**SLC26A6 Solute carrier family 26 member 6 in Sus scrofa**

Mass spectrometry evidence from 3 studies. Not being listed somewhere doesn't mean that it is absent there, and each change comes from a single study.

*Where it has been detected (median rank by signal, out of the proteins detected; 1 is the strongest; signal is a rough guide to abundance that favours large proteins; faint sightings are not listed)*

jejunum: #1600 of 3500 (1 study)
kidney: #1800 of 3300 (1 study)
pancreatic ductal organoids: #4500 of 8300 (1 study)